DISC1 (Disrupted in schizophrenia 1 protein), Homo sapiens

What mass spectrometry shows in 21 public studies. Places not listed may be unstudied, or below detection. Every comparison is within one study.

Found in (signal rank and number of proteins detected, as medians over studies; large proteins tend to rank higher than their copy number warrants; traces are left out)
- blastocyst  no. 920 of 5800 (1 study)
- COR-L24 cells  no. 1800 of 8500 (1 study)
- HepaRG cells  no. 1200 of 2400 (1 study)
- D283 Med cells  no. 2500 of 9600 (1 study)
- cultured cancer cells  no. 3600 of 8300 (1 study)
- OCI-AML3 cells  no. 3000 of 4300 (1 study)
- SEM cells  no. 4900 of 8100 (1 study)
- iPSC-derived macrophages  no. 5700 of 9100 (1 study)
- Merkel cell carcinoma xenograft tumor (Homo sapiens with Mus musculus)  no. 6700 of 11000 (1 study)

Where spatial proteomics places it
- Golgi apparatus, including endosome and lysosome (UniProt gives cytoplasm and cytoskeleton)  HCC827 cells

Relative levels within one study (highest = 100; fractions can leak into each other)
- HCC1599 cells 100, MDA-MB-468 cells 27, MDA-MB-231 cells 22, BT-549 cells 18, down to MDA-MB-453 cells 15
- SUP-B15 cells 100, CCRF-CEM cells 87, MHH-CALL-4 cells 81, COG-LL-394h cells 75, down to MN-60 cells 14
- COR-L24 cells 100

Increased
- vaccinia virus 4 h vs 18 h mock, in human HFFF-TERT fibroblasts: 2.3-fold (n=3)
- vaccinia virus 8 h vs 18 h mock, in human HFFF-TERT fibroblasts: 3-fold (n=3)
- vaccinia virus 12 h vs 18 h mock, in human HFFF-TERT fibroblasts: 2.3-fold (n=3)
- DOT1L inhibitor plus EZH2 inhibitor vs DMSO, in human SU-DHL-6 diffuse large B cell lymphoma cells: 1.8-fold (n=4)

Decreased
- gemcitabine (20 nM, 24 h) vs untreated, in human A375 melanoma cells: 1.6-fold (n=3)

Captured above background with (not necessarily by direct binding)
- GFP-TRIB3 N-terminal deletion pull-down vs GFP alone, in anti-GFP pull-downs from human HEK293T cells transiently expressing GFP-fusion proteins: 6.3-fold (n=3)
- MCL1 pull-down vs control IgG, in control siRNA cells, in immunoprecipitates from human U2OS cells: quantified only in MCL1 IP, control siRNA (n=3)

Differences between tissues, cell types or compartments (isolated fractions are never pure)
- membrane/organelle fraction vs cytosol, resting cells, in Homo sapiens CD4+ T cells: 1.6-fold higher (n=3)

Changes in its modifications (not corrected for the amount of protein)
- S274 phosphorylation (Q9NRI5): 10% serum (10 min) vs untreated, in human DLD-1 cells: 2.6-fold higher (n=4)
- S97 phosphorylation (Q9NRI5): bFGF (50 ng/ml, 5 min) vs PBS, both with DMSO pretreatment, in human D425 medulloblastoma cells: 1.4-fold higher (n=3)
- S97 phosphorylation (Q9NRI5): bFGF (50 ng/ml, 5 min) vs PBS, both with Prostetin pretreatment, in human D425 medulloblastoma cells: 1.3-fold higher (n=3)
- S97 phosphorylation (Q9NRI5): trametinib (1 µM, 2 h) vs DMSO, in human WM239a melanoma cells stably expressing BRAF V600E: 3.2-fold lower (n=4)